**Rhodopirellula sp. strain 892 grown on Fucus fucoidan versus mannose**

Rhodopirellula sp. strain 892 is a marine planctomycete isolated from the brown alga Fucus spiralis. Its cells were grown with fucoidan extracted from Fucus, a sulfated fucose-rich brown-algal polysaccharide that few bacteria can degrade, or with mannose as the sole carbon source, and whole cell pellets were compared.

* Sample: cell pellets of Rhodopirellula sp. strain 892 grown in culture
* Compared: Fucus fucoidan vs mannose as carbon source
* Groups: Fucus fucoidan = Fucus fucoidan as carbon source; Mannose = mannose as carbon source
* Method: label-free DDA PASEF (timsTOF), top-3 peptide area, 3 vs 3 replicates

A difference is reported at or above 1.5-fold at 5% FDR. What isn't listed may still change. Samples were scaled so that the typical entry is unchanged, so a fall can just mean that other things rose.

Of 1945 proteins tested, 46 were higher and 21 lower in “Fucus fucoidan” than in “Mannose”.

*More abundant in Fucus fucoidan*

| id | protein name | factor | same direction in |
| --- | --- | --- | --- |
| NNIAPDME_03255 | hypothetical protein | 3000× | 3/3 |
| NNIAPDME_05104 | hypothetical protein | 590× | 3/3 |
| NNIAPDME_05161 | hypothetical protein | 170× | 3/3 |
| NNIAPDME_05165 | hypothetical protein | 80× | 3/3 |
| NNIAPDME_05178 | hypothetical protein | 66× | 3/3 |
| NNIAPDME_01644 | hypothetical protein | 65× | 3/3 |
| NNIAPDME_03256 | hypothetical protein | 55× | 3/3 |
| NNIAPDME_05119 | hypothetical protein | 52× | 3/3 |
| NNIAPDME_02846 | hypothetical protein | 50× | 3/3 |
| NNIAPDME_03964 | hypothetical protein | 43× | 3/3 |
| NNIAPDME_05277 | hypothetical protein | 40× | 3/3 |
| NNIAPDME_02382 | hypothetical protein | 24× | 3/3 |
| NNIAPDME_05064 | L-lactate dehydrogenase | 21× | 3/3 |
| NNIAPDME_03406 | hypothetical protein | 21× | 3/3 |
| NNIAPDME_06728 | hypothetical protein | 20× | 3/3 |
| NNIAPDME_05126 | hypothetical protein | 18× | 3/3 |
| NNIAPDME_05914 | Rhamnulokinase | 16× | 3/3 |
| NNIAPDME_03286 | hypothetical protein | 14× | 3/3 |
| NNIAPDME_00716 | hypothetical protein | 13× | 3/3 |
| NNIAPDME_03731 | Crotonobetainyl-CoA reductase | 12× | 3/3 |
| NNIAPDME_02376 | hypothetical protein | 11× | 3/3 |
| NNIAPDME_05067 | hypothetical protein | 10× | 3/3 |
| NNIAPDME_03651 | hypothetical protein | 9.1× | 3/3 |
| NNIAPDME_05073 | Ethanolamine utilization protein EutM | 8.9× | 3/3 |
| NNIAPDME_05916 | L-fucose isomerase | 8.6× | 3/3 |
| NNIAPDME_06367 | hypothetical protein | 8.5× | 3/3 |
| NNIAPDME_03607 | hypothetical protein | 8.5× | 3/3 |
| NNIAPDME_05122 | hypothetical protein | 8.3× | 3/3 |
| NNIAPDME_05045 | hypothetical protein | 8.1× | 3/3 |
| NNIAPDME_03654 | Putative type II secretion system protein G | 7.7× | 3/3 |
| NNIAPDME_03732 | Fatty acid oxidation complex subunit alpha | 7.4× | 3/3 |
| NNIAPDME_06366 | Multidrug resistance protein MdtC | 6.6× | 3/3 |
| NNIAPDME_01947 | hypothetical protein | 5.3× | 3/3 |
| NNIAPDME_00045 | hypothetical protein | 5.3× | 3/3 |
| NNIAPDME_01885 | hypothetical protein | 4.7× | 3/3 |
| NNIAPDME_05240 | Type II secretion system protein F | 4.5× | 3/3 |
| NNIAPDME_06136 | Cobalt-zinc-cadmium resistance protein CzcA | 4.3× | 3/3 |
| NNIAPDME_06405 | hypothetical protein | 4× | 3/3 |
| NNIAPDME_03609 | hypothetical protein | 4× | 3/3 |
| NNIAPDME_00592 | Sensor histidine kinase RcsC | 3.7× | 3/3 |
| NNIAPDME_05269 | hypothetical protein | 3.6× | 3/3 |
| NNIAPDME_02390 | hypothetical protein | 3.6× | 3/3 |
| NNIAPDME_03312 | hypothetical protein | 3.5× | 3/3 |
| NNIAPDME_03608 | hypothetical protein | 3.3× | 3/3 |
| NNIAPDME_06746 | hypothetical protein | 2.1× | 3/3 |

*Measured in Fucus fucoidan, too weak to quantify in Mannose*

| id | protein | replicates detected |
| --- | --- | --- |
| NNIAPDME_05917 | L-fucose-proton symporter | 3/3 |

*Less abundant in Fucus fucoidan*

| gene or accession | protein name | factor | same direction in |
| --- | --- | --- | --- |
| NNIAPDME_03888 | hypothetical protein | 130× | 3/3 |
| NNIAPDME_04818 | hypothetical protein | 66× | 3/3 |
| NNIAPDME_03820 | Putative acetyltransferase | 25× | 2/2 |
| NNIAPDME_03410 | hypothetical protein | 20× | 3/3 |
| NNIAPDME_06627 | hypothetical protein | 19× | 3/3 |
| NNIAPDME_05457 | hypothetical protein | 18× | 2/2 |
| NNIAPDME_01230 | hypothetical protein | 17× | 3/3 |
| NNIAPDME_01196 | hypothetical protein | 15× | 3/3 |
| NNIAPDME_03819 | hypothetical protein | 14× | 3/3 |
| NNIAPDME_01237 | hypothetical protein | 11× | 3/3 |
| NNIAPDME_01471 | hypothetical protein | 11× | 2/2 |
| NNIAPDME_00630 | hypothetical protein | 9.4× | 3/3 |
| NNIAPDME_01408 | hypothetical protein | 6.9× | 3/3 |
| NNIAPDME_05971 | hypothetical protein | 6.5× | 3/3 |
| NNIAPDME_02673 | hypothetical protein | 6.4× | 3/3 |
| NNIAPDME_06769 | hypothetical protein | 4.1× | 3/3 |
| NNIAPDME_04128 | hypothetical protein | 3.1× | 3/3 |
| NNIAPDME_05609 | hypothetical protein | 2.7× | 3/3 |
| NNIAPDME_05432 | hypothetical protein | 2.2× | 3/3 |

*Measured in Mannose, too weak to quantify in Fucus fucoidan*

| id | protein name | replicates detected |
| --- | --- | --- |
| NNIAPDME_00870 | hypothetical protein | 3/3 |
| NNIAPDME_02117 | hypothetical protein | 3/3 |

Fucose catabolism stands out: the L-fucose-proton symporter was detected only on fucoidan, and L-fucose isomerase and a rhamnulokinase (a sugar kinase of the fuculokinase type) rise several-fold. A EutM-type shell protein and lactate dehydrogenase also increase; in planctomycetes, bacterial microcompartments are used to process the aldehyde produced from fucose and rhamnose. Most of the largest changes are in unannotated proteins.